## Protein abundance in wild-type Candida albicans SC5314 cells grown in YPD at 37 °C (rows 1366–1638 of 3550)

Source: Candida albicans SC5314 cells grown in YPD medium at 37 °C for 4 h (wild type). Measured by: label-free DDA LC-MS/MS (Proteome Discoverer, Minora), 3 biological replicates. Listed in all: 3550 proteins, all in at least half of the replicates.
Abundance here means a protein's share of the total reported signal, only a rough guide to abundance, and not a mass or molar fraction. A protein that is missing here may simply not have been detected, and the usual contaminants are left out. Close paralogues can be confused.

| Rank | Symbol | Accession | Protein name | Share (ppm) |
| --- | --- | --- | --- | --- |
| 1366 | MRPL22 | A0A1D8PLT6 | Mitochondrial 54S ribosomal protein YmL22 | 48 |
| 1367 | RPL29 | A0A1D8PF57 | Large ribosomal subunit protein eL29 | 48 |
| 1368 | TWF1 | A0A1D8PHR2 | Uncharacterized protein | 47 |
| 1369 | AGC1 | Q5AL11 | Amino acid transporter | 47 |
| 1370 | CaO19.4278 | Q5AGA2 | PHD domain-containing protein | 47 |
| 1371 | IWS1 | Q5AAR0 | Transcription factor IWS1 | 47 |
| 1372 | ALS3 | Q59L12 | Agglutinin-like protein 3 | 47 |
| 1373 | CaO19.1533 | A0A1D8PGJ8 | Uncharacterized protein | 47 |
| 1374 | LIG1 | P43075 | tRNA ligase | 47 |
| 1375 | CAALFM_CR04650WA | A0A1D8PST9 | Tubulin-specific chaperone A | 47 |
| 1376 | CaO19.7098 | A0A1D8PQI8 | Transcriptional regulator | 47 |
| 1377 | GIN4 | Q59W62 | Serine/threonine-protein kinase GIN4 | 47 |
| 1378 | RRP1 | A0A1D8PKJ8 | Uncharacterized protein | 47 |
| 1379 | YTA7 | A0A1D8PP04 | Bromo domain-containing protein | 47 |
| 1380 | YCK21 | A0A1D8PKB4 | Serine/threonine protein kinase | 47 |
| 1381 | AFF1 | A0A1D8PHP8 | Putative ammonium permease | 47 |
| 1382 | CaJ7_0501 | A0A1D8PRK7 | catechol O-methyltransferase | 46 |
| 1383 | GCN3 | A0A1D8PQT4 | eIF-2B GDP-GTP exchange factor subunit alpha | 46 |
| 1384 | SSF1 | A0A1D8PU19 | rRNA-binding ribosome biosynthesis protein | 46 |
| 1385 | ERG27 | Q5A888 | 3-keto-steroid reductase ERG27 | 46 |
| 1386 | ODC1 | A0A1D8PT04 | Mitochondrial 2-oxodicarboxylate carrier | 46 |
| 1387 | SMD2 | A0A1D8PHP3 | Small nuclear ribonucleoprotein Sm D2 | 46 |
| 1388 | CaO19.3183 | A0A1D8PNB1 | Ubiquitin-like domain-containing protein | 45 |
| 1389 | YHM2 | Q59NH3 | Mitochondrial thiamine pyrophosphate carrier 1 | 45 |
| 1390 | ASR1 | A0A1D8PEZ0 | Asr1p | 45 |
| 1391 | SMD3 | Q59NQ6 | Small nuclear ribonucleoprotein Sm D3 | 45 |
| 1392 | SMB1 | A0A1D8PTI0 | mRNA splicing protein | 45 |
| 1393 | NIC96 | A0A1D8PGB0 | Nuclear pore protein | 45 |
| 1394 | CPS2 | A0A1D8PLD9 | M20_dimer domain-containing protein | 45 |
| 1395 | COQ6 | Q5AHZ4 | Ubiquinone biosynthesis monooxygenase COQ6, mitochondrial | 45 |
| 1396 | POL12 | A0A1D8PE62 | DNA polymerase alpha subunit B | 45 |
| 1397 | SEC2 | Q5AL49 | Rab guanine nucleotide exchange factor SEC2 | 45 |
| 1398 | SWI3 | A0A1D8PH73 | Uncharacterized protein | 45 |
| 1399 | RFC1 | A0A1D8PHI0 | Replication factor C subunit 1 | 45 |
| 1400 | TRP99 | A0A1D8PDN3 | Trp99p | 45 |
| 1401 | CaO19.5598 | A0A1D8PQ25 | DNA-directed DNA polymerase | 45 |
| 1402 | IRC22-1 | Q59YF4 | Increased recombination centers protein 22-1 | 45 |
| 1403 | SPE4 | Q5AL17 | Spermine synthase | 45 |
| 1404 | CaO19.8629 | A0A1D8PD50 | Phosphatidylinositol transporter | 44 |
| 1405 | RAX2 | A0A1D8PFE5 | Polarized growth protein RAX2 | 44 |
| 1406 | MAS2 | A0A1D8PN84 | Mitochondrial-processing protease subunit alpha | 44 |
| 1407 | DBP6 | Q59MW2 | ATP-dependent RNA helicase DBP6 | 44 |
| 1408 | HIS5 | A0A1D8PL37 | Histidinol-phosphate transaminase | 44 |
| 1409 | SRC1 | A0A1D8PQ22 | Uncharacterized protein | 44 |
| 1410 | CaO19.5665 | A0A1D8PL15 | D-arabinose 1-dehydrogenase (NAD(P)(+)) | 44 |
| 1411 | GCN20 | Q5ABB0 | Putative AAA family ATPase | 44 |
| 1412 | CaO19.13050 | A0A1D8PQ33 | Uncharacterized protein | 44 |
| 1413 | RIX1 | Q59RA0 | Pre-rRNA-processing protein RIX1 | 43 |
| 1414 | CAALFM_C405820WA | A0A1D8PMF5 | Complex 1 LYR protein domain-containing protein | 43 |
| 1415 | CaJ7_0443 | A0A1D8PRH4 | Genetic interactor of prohibitin 7, mitochondrial | 43 |
| 1416 | CaO19.4824 | Q5APE1 | Tyrosine-protein phosphatase domain-containing protein | 43 |
| 1417 | CaO19.9946 | Q59UF6 | tRNA(Phe) 7-((3-amino-3-carboxypropyl)-4-demethylwyosine(37)-N(4))-methyltransferase | 43 |
| 1418 | RPC31 | A0A1D8PS98 | DNA-directed RNA polymerase III subunit | 43 |
| 1419 | SEC16 | A0A1D8PNM2 | Protein transport protein sec16 | 43 |
| 1420 | CaO19.7306 | A0A1D8PTW9 | Pyridoxine 4-dehydrogenase | 43 |
| 1421 | YPT7 | A0A1D8PHR9 | Rab family GTPase | 43 |
| 1422 | RPC53 | A0A1D8PLP0 | DNA-directed RNA polymerase III subunit | 43 |
| 1423 | AES6 | Q59L46 | Alpha/beta hydrolase fold-3 domain-containing protein | 43 |
| 1424 | CDC28 | P43063 | Cyclin-dependent kinase 1 | 42 |
| 1425 | NUC1 | Q5A4X9 | Endonuclease | 42 |
| 1426 | COX1 | P0C8K9 | Cytochrome c oxidase subunit 1 | 42 |
| 1427 | HMG1 | A0A1D8PD39 | 3-hydroxy-3-methylglutaryl-coenzyme A reductase 1 | 42 |
| 1428 | CaO19.3779 | A0A1D8PM77 | WD_REPEATS_REGION domain-containing protein | 42 |
| 1429 | LTP1 | A0A1D8PE91 | Acid phosphatase | 42 |
| 1430 | NUP85 | Q5ANL4 | Nuclear pore complex protein Nup85 | 42 |
| 1431 | ELP2 | A0A1D8PLN7 | Elongator subunit | 42 |
| 1432 | CaO19.3932 | Q5AK88 | RRM domain-containing protein | 42 |
| 1433 | MRPL151 | Q59M32 | Mitochondrial 54S ribosomal protein YmL15 | 42 |
| 1434 | NOT4 | A0A1D8PSH4 | CCR4-NOT core ubiquitin-protein ligase subunit | 42 |
| 1435 | RPC10 | A0A1D8PFX2 | DNA-directed RNA polymerase core subunit | 41 |
| 1436 | AMD1 | Q5AHA6 | AMP deaminase | 41 |
| 1437 | ERV29 | Q5AMR7 | Erv29p | 41 |
| 1438 | MRPL9 | A0A1D8PRP6 | Mitochondrial 54S ribosomal protein YmL9 | 41 |
| 1439 | HRP1 | Q5ANB5 | Uncharacterized protein | 41 |
| 1440 | PET123 | Q59NG6 | Mitochondrial 37S ribosomal protein PET123 | 41 |
| 1441 | SLA1 | Q5ALV2 | Actin cytoskeleton-regulatory complex protein SLA1 | 41 |
| 1442 | NUP49 | A0A1D8PFQ0 | FG-nucleoporin | 41 |
| 1443 | CaO19.7917 | Q5AEI3 | mRNA stability protein | 41 |
| 1444 | NAD5 | Q9B8C9 | NADH-ubiquinone oxidoreductase chain 5 | 40 |
| 1445 | FAT1 | Q59NN4 | Long-chain fatty acid transporter | 40 |
| 1446 | MCK1 | Q59S81 | Serine/threonine/tyrosine protein kinase | 40 |
| 1447 | CaO19.10347 | Q5A214 | Processing of GAS1 and ALP protein 2 | 40 |
| 1448 | DOT5 | Q5A7P9 | Thioredoxin peroxidase | 40 |
| 1449 | UGA11 | A0A1D8PH55 | 4-aminobutyrate aminotransferase | 40 |
| 1450 | PBP1 | Q5A7K7 | LsmAD domain-containing protein | 40 |
| 1451 | CST20 | P0CY24 | Serine/threonine-protein kinase CST20 | 40 |
| 1452 | CIP1 | A0A1D8PPI6 | Cip1p | 40 |
| 1453 | CaO19.4959 | A0A1D8PFM7 | FAR1 domain-containing protein | 40 |
| 1454 | CaO19.4744 | A0A1D8PEF4 | Phosphatidylinositol-3-phosphatase | 40 |
| 1455 | NOB1 | Q59SR4 | 20S-pre-rRNA D-site endonuclease NOB1 | 40 |
| 1456 | ECM31 | Q5ABB3 | 3-methyl-2-oxobutanoate hydroxymethyltransferase | 40 |
| 1457 | MET16 | Q5A0Z0 | 3'-phosphoadenylylsulfate reductase | 40 |
| 1458 | FET33 | Q5A503 | Putative oxidoreductase | 40 |
| 1459 | MRPL8 | Q59RQ4 | Mitochondrial 54S ribosomal protein YmL8 | 40 |
| 1460 | NPT1 | A0A1D8PRI0 | Nicotinate phosphoribosyltransferase | 40 |
| 1461 | CAP2 | Q5AMP9 | F-actin-capping protein subunit beta | 40 |
| 1462 | SER2 | Q5A0H3 | O-phosphoserine phosphohydrolase | 40 |
| 1463 | SET3 | A0A1D8PFV9 | Histone-binding protein | 40 |
| 1464 | DJP1 | A0A1D8PEX2 | Djp1p | 39 |
| 1465 | CaO19.9785 | Q59Z55 | Aldo_ket_red domain-containing protein | 39 |
| 1466 | CNA1 | A0A1D8PCA8 | Serine/threonine-protein phosphatase | 39 |
| 1467 | LYS4 | Q5A644 | Homoaconitase, mitochondrial | 39 |
| 1468 | MRPS9 | O94150 | Small ribosomal subunit protein uS9m | 39 |
| 1469 | HRR25 | Q59S64 | Non-specific serine/threonine protein kinase | 39 |
| 1470 | GUT1 | Q59KQ1 | Glycerol kinase | 39 |
| 1471 | PRS4 | Q5AMN5 | Ribose-phosphate diphosphokinase | 39 |
| 1472 | RSM26 | Q5AK82 | Mitochondrial 37S ribosomal protein RSM26 | 39 |
| 1473 | CaO19.9626 | Q5ACY8 | 4a-hydroxytetrahydrobiopterin dehydratase | 39 |
| 1474 | VMA7 | A0A1D8PH17 | V-type proton ATPase subunit F | 39 |
| 1475 | ADE8 | A0A1D8PGS7 | 5'-phosphoribosylglycinamide transformylase | 38 |
| 1476 | MDJ1 | A0A1D8PNQ8 | DnaJ homolog 1, mitochondrial | 38 |
| 1477 | CHZ1 | Q59RN6 | Histone H2A.Z-specific chaperone CHZ1 | 38 |
| 1478 | MAK11 | A0A1D8PMA9 | Uncharacterized protein | 38 |
| 1479 | MET1 | A0A1D8PGS2 | Uroporphyrinogen-III C-methyltransferase | 38 |
| 1480 | CaO19.2901 | A0A1D8PMK3 | FG-nucleoporin | 38 |
| 1481 | CaO19.4615 | Q5AMN1 | RXT2_N domain-containing protein | 38 |
| 1482 | CaO19.4358 | Q5A030 | DUF4536 domain-containing protein | 38 |
| 1483 | CaO19.2666 | A0A1D8PLT4 | Karyopherin | 38 |
| 1484 | SLD1 | Q5AEK8 | Delta 8-(E)-sphingolipid desaturase | 38 |
| 1485 | PEX7 | Q59WW3 | Peroxin-7 | 38 |
| 1486 | CDC50 | A0A1D8PQ78 | Aminophospholipid translocase regulatory protein | 38 |
| 1487 | SKI3 | Q5APB7 | SKI complex subunit tetratricopeptide repeat protein | 38 |
| 1488 | ERV25 | Q5A302 | Endoplasmic reticulum vesicle protein 25 | 38 |
| 1489 | YMC1 | Q59WC2 | Organic acid transporter | 38 |
| 1490 | CaO19.4701 | A0A1D8PL76 | Elongator subunit | 38 |
| 1491 | BEM1 | A0A1D8PLB6 | Phosphatidylinositol-3-phosphate-binding protein | 38 |
| 1492 | KEL3 | Q5AKW8 | DUF4110 domain-containing protein | 38 |
| 1493 | CAALFM_C307920WA | A0A1D8PKZ6 | PfkB domain-containing protein | 38 |
| 1494 | CDC55 | Q5ALV8 | Protein phosphatase PP2A regulatory subunit B | 38 |
| 1495 | PPZ1 | Q59U06 | Serine/threonine-protein phosphatase | 38 |
| 1496 | MRPL28 | Q59QC1 | Mitochondrial 54S ribosomal protein YmL28 | 38 |
| 1497 | SPB1 | Q59KF3 | AdoMet-dependent rRNA methyltransferase SPB1 | 37 |
| 1498 | ARF3 | A0A1D8PJ64 | Arf3p | 37 |
| 1499 | APL4 | A0A1D8PSB0 | AP-1 complex subunit gamma | 37 |
| 1500 | CaO19.3286 | A0A1D8PRS1 | Glucosidase 2 subunit beta | 37 |
| 1501 | ATP12 | A0A1D8PCP8 | ATP synthase complex assembly protein | 37 |
| 1502 | CET1 | O93803 | mRNA-capping enzyme subunit beta | 37 |
| 1503 | CaO19.4937 | A0A1D8PFK5 | Chitin synthase | 37 |
| 1504 | VPS17 | Q5A8Z0 | Vacuolar protein sorting-associated protein 17 | 37 |
| 1505 | SUR2 | Q5A0J3 | Sphingosine hydroxylase | 37 |
| 1506 | CaJ7_0439 | A0A1D8PRG1 | CCR4-NOT core subunit | 37 |
| 1507 | MRD1 | Q5AJS6 | Multiple RNA-binding domain-containing protein 1 | 37 |
| 1508 | BNA4 | Q5A7M3 | Kynurenine 3-monooxygenase | 36 |
| 1509 | PEX11 | A0A1D8PQD7 | Pex11p | 36 |
| 1510 | TYE7 | Q5AL36 | Carbohydrate metabolism regulator TYE7 | 36 |
| 1511 | PTP3 | A0A1D8PU75 | Tyrosine protein phosphatase | 36 |
| 1512 | EHT1 | A0A1D8PD05 | Medium-chain fatty acid ethyl ester synthase/esterase | 36 |
| 1513 | CaO19.73 | A0A1D8PQC4 | Aminopeptidase | 36 |
| 1514 | CaO19.4349 | A0A1D8PNL5 | Protein NBA1 | 36 |
| 1515 | FCP1 | Q5ADU9 | RNA polymerase II subunit A C-terminal domain phosphatase | 36 |
| 1516 | NAT5 | A0A1D8PSM5 | Peptide alpha-N-acetyltransferase subunit | 36 |
| 1517 | MAE1 | Q5A4M2 | Malate dehydrogenase (Oxaloacetate-decarboxylating) | 36 |
| 1518 | BUB3 | Q59QR8 | Bub3p | 36 |
| 1519 | RSM10 | Q5ADT9 | Small ribosomal subunit protein uS10m | 36 |
| 1520 | CaO19.3609 | Q59Y40 | SnoRNA-binding rRNA-processing protein | 36 |
| 1521 | RAD3 | A0A1D8PQH0 | General transcription and DNA repair factor IIH helicase subunit XPD | 36 |
| 1522 | CaJ7_0043 | A0A1D8PQK6 | Calcium-transporting ATPase | 36 |
| 1523 | CaO19.5661 | A0A1D8PL06 | Protein phosphatase | 36 |
| 1524 | DUS3 | Q5ALL3 | tRNA-dihydrouridine(47) synthase [NAD(P)(+)] | 36 |
| 1525 | MAK16 | Q59P36 | Protein MAK16 | 36 |
| 1526 | NUP145 | A0A1D8PM92 | Nucleocytoplasmic transporter | 36 |
| 1527 | MRT4 | Q5AC00 | Ribosome assembly factor mrt4 | 36 |
| 1528 | CaO19.5765 | A0A1D8PQA2 | Linker nucleoporin | 36 |
| 1529 | SRP54 | Q5A885 | Signal recognition particle 54 kDa protein | 35 |
| 1530 | UGO1 | A0A1D8PNW6 | Uncharacterized protein | 35 |
| 1531 | YRA1 | A0A1D8PET7 | RRM domain-containing protein | 35 |
| 1532 | DCP2 | A0A1D8PTQ2 | Decapping enzyme complex catalytic subunit | 35 |
| 1533 | GTR2 | A0A1D8PSF4 | GTP-binding protein | 35 |
| 1534 | NPL6 | A0A1D8PG62 | Npl6p | 35 |
| 1535 | SHE3 | Q5ABV6 | SWI5-dependent HO expression protein 3 | 35 |
| 1536 | BIM1 | Q59W48 | Microtubule-binding protein | 35 |
| 1537 | CaO19.1054 | A0A1D8PD79 | Nucleoporin | 35 |
| 1538 | IPI3 | Q5AB15 | Pre-rRNA-processing protein IPI3 | 35 |
| 1539 | CaO19.6604 | A0A1D8PU09 | Uncharacterized protein | 35 |
| 1540 | CaO19.1537 | A0A1D8PGL8 | Zn(2+) transporter | 35 |
| 1541 | SLC1 | Q5AEL8 | 1-acyl-sn-glycerol-3-phosphate acyltransferase | 34 |
| 1542 | CaO19.2091 | A0A1D8PG37 | Uncharacterized protein | 34 |
| 1543 | ENT2 | A0A1D8PGB7 | Epsin | 34 |
| 1544 | CaO19.10651 | A0A1D8PMM8 | Enoyl reductase (ER) domain-containing protein | 34 |
| 1545 | COQ5 | Q59ZE2 | 2-methoxy-6-polyprenyl-1,4-benzoquinol methylase, mitochondrial | 34 |
| 1546 | PRP43 | Q5AJA5 | RNA helicase | 34 |
| 1547 | NHP2 | Q5A6M9 | Ribonucloprotein | 34 |
| 1548 | CaO19.3706 | A0A1D8PTL3 | ADH_N domain-containing protein | 34 |
| 1549 | TID3 | A0A1D8PTH5 | Uncharacterized protein | 34 |
| 1550 | NUP57 | A0A1D8PS91 | FG-nucleoporin | 34 |
| 1551 | CaO19.2259 | A0A1D8PHU0 | Mitochondrial 54S ribosomal protein MRPL50 | 34 |
| 1552 | RPF2 | Q59ZG6 | Ribosome production factor 2 homolog | 34 |
| 1553 | BAT2 | A0A1D8PH42 | Branched-chain-amino-acid aminotransferase | 34 |
| 1554 | NOP10 | A0A1D8PTN4 | H/ACA ribonucleoprotein complex subunit NOP10 | 34 |
| 1555 | CaO19.10932 | Q5A4L3 | PWWP domain-containing protein | 34 |
| 1556 | ARP8 | A0A1D8PCJ9 | Actin-related protein 8 | 34 |
| 1557 | ASP1 | A0A1D8PU58 | Asparaginase | 34 |
| 1558 | ATP6 | Q9B8D4 | ATP synthase subunit a | 34 |
| 1559 | RRP4 | Q59TN2 | Exosome non-catalytic core subunit | 34 |
| 1560 | FRE10 | Q59PA1 | ferric-chelate reductase (NADPH) | 33 |
| 1561 | CaO19.1179 | A0A1D8PPB2 | Uncharacterized protein | 33 |
| 1562 | MNT2 | P46592 | Glycolipid 2-alpha-mannosyltransferase 2 | 33 |
| 1563 | SLP2 | A0A1D8PIA6 | Slp2p | 33 |
| 1564 | SRP40 | A0A1D8PSB9 | Srp40p | 33 |
| 1565 | YPT6 | A0A1D8PT80 | Rab family GTPase | 33 |
| 1566 | CSL4 | A0A1D8PD51 | Exosome non-catalytic core subunit | 33 |
| 1567 | MRPL51 | Q5A3J1 | Large ribosomal subunit protein mL43 | 33 |
| 1568 | MRPS13 | Q5A357 | Putative mitochondrial 37S ribosomal protein SWS2 | 33 |
| 1569 | ARL1 | Q5AMP3 | Arf family GTPase | 33 |
| 1570 | FET31 | A0A1D8PPE2 | Fet31p | 33 |
| 1571 | VPS4 | Q5AG40 | Vacuolar protein sorting-associated protein 4 | 33 |
| 1572 | SLH1 | A0A1D8PP41 | RNA helicase | 33 |
| 1573 | PRB1 | Q59Z57 | Prb1p | 33 |
| 1574 | ISW1 | A0A1D8PE13 | Chromatin-remodeling ATPase | 33 |
| 1575 | CaO19.6065 | Q5ABA5 | Alpha/beta hydrolase | 33 |
| 1576 | CaO19.10010 | Q5AA11 | RFX-type winged-helix domain-containing protein | 33 |
| 1577 | MET2 | Q5A948 | Homoserine O-acetyltransferase | 33 |
| 1578 | SAC1 | A0A1D8PEV5 | Phosphatidylinositol-3-phosphatase | 33 |
| 1579 | DIP5 | A0A1D8PCR4 | Dip5p | 32 |
| 1580 | CDR4 | A0A1D8PE84 | Cdr4p | 32 |
| 1581 | CaO19.7197 | A0A1D8PRF4 | Nucleolar complex-associated protein 3 | 32 |
| 1582 | MOT1 | A0A1D8PH70 | DNA-binding ATPase | 32 |
| 1583 | CAALFM_C303920WA | A0A1D8PJT6 | Uncharacterized protein | 32 |
| 1584 | SPC2 | Q59SJ1 | Signal peptidase complex subunit | 32 |
| 1585 | CAALFM_CR07760WA | A0A1D8PTL2 | Mitochondrial 37S ribosomal protein RSM19 | 32 |
| 1586 | RNH11 | A0A1D8PQ43 | Ribonuclease H | 32 |
| 1587 | DIC1 | A0A1D8PQ62 | Uncharacterized protein | 32 |
| 1588 | RSP5 | Q59Y21 | E3 ubiquitin-protein ligase | 32 |
| 1589 | CAALFM_CR05150WA | A0A1D8PSW9 | Mitochondrial 54S ribosomal protein YmL44 | 32 |
| 1590 | CaO19.94 | Q59WV8 | Uncharacterized protein | 32 |
| 1591 | SCD6 | Q5AAR2 | Uncharacterized protein | 32 |
| 1592 | CaO19.4529 | Q59TA2 | Signal recognition particle subunit | 32 |
| 1593 | PTE99 | A0A1D8PDZ2 | Uncharacterized protein | 32 |
| 1594 | CAALFM_C208900WA | A0A1D8PIC2 | Uncharacterized protein | 32 |
| 1595 | MAS1 | A0A1D8PCY8 | mitochondrial processing peptidase | 32 |
| 1596 | PAM18 | Q59SI2 | Mitochondrial import inner membrane translocase subunit TIM14 | 32 |
| 1597 | CaO19.7341 | A0A1D8PTY9 | Uncharacterized protein | 32 |
| 1598 | STT4 | A0A1D8PTE0 | 1-phosphatidylinositol 4-kinase | 32 |
| 1599 | SRB5 | Q59X40 | Mediator of RNA polymerase II transcription subunit 18 | 31 |
| 1600 | GIR2 | Q5AGV1 | Gir2p | 31 |
| 1601 | MBA1 | A0A1D8PKI6 | Uncharacterized protein | 31 |
| 1602 | RSC2 | A0A1D8PCV8 | Uncharacterized protein | 31 |
| 1603 | CAALFM_C406880CA | A0A1D8PMQ0 | Proteasome regulatory particle lid subunit | 31 |
| 1604 | PBP2 | Q5A8H8 | Pbp2p | 31 |
| 1605 | MRP49 | Q5AH35 | Mitochondrial 54S ribosomal protein MRP49 | 31 |
| 1606 | NOT3 | Q5AD56 | General negative regulator of transcription subunit 3 | 31 |
| 1607 | RFC2 | A0A1D8PQP2 | Replication factor C subunit 2 | 31 |
| 1608 | DPB3 | Q5AHY9 | DNA polymerase epsilon noncatalytic subunit | 31 |
| 1609 | DAP1 | Q5A6R5 | Dap1p | 31 |
| 1610 | CAALFM_C303340CA | A0A1D8PJR3 | NADH dehydrogenase [ubiquinone] iron-sulfur protein 5 | 31 |
| 1611 | FUR1 | Q59QT3 | Uracil phosphoribosyltransferase | 31 |
| 1612 | CaO19.5522 | Q5AC28 | Uncharacterized protein | 31 |
| 1613 | GRE2 | A0A1D8PHQ6 | Gre2p | 31 |
| 1614 | HEM1 | O94069 | 5-aminolevulinate synthase, mitochondrial | 31 |
| 1615 | GZF3 | Q5A201 | Transcriptional regulator GZF3 | 31 |
| 1616 | SEC9 | Q59XP0 | Protein transport protein SEC9 | 31 |
| 1617 | CaO19.4013 | A0A1D8PP60 | Uncharacterized protein | 31 |
| 1618 | SEC17 | Q5A9E7 | TPR_REGION domain-containing protein | 31 |
| 1619 | RPN12 | Q59SD0 | Proteasome regulatory particle lid subunit | 31 |
| 1620 | CaO19.4711 | A0A1D8PL49 | Protein FYV8 | 31 |
| 1621 | RRT14 | Q5AJ85 | Regulator of rDNA transcription 14 | 31 |
| 1622 | RGD1 | A0A1D8PDP3 | Rgd1p | 31 |
| 1623 | SSH1 | A0A1D8PDL0 | Ssh1p | 30 |
| 1624 | SMC1 | A0A1D8PSI8 | Structural maintenance of chromosomes protein | 30 |
| 1625 | RIM101 | Q9UW14 | pH-response transcription factor pacC/RIM101 | 30 |
| 1626 | YME1 | A0A1D8PME0 | I-AAA protease | 30 |
| 1627 | SCO1 | A0A1D8PTX2 | Cu-binding protein | 30 |
| 1628 | PGA45 | Q5AA33 | Predicted GPI-anchored protein 45 | 30 |
| 1629 | SEC65 | Q5A9A9 | RNA-binding signal recognition particle subunit | 30 |
| 1630 | BZD99 | A0A1D8PNH7 | Enoyl reductase (ER) domain-containing protein | 30 |
| 1631 | VPS5 | Q5A1F2 | Sorting nexin 1 | 30 |
| 1632 | SAP185 | A0A1D8PR81 | Uncharacterized protein | 30 |
| 1633 | CYM1 | Q5A301 | Presequence protease, mitochondrial | 30 |
| 1634 | FMS1 | Q5AMQ8 | Polyamine oxidase | 30 |
| 1635 | SEC7 | Q5ANF9 | Arf family guanine nucleotide exchange factor | 30 |
| 1636 | GPS2 | Q59WW7 | Glutathione peroxidase | 30 |
| 1637 | PLC2 | Q5A0L4 | Plc2p | 30 |
| 1638 | CAALFM_CR09640CA | A0A1D8PU05 | Translation machinery-associated protein 7 | 30 |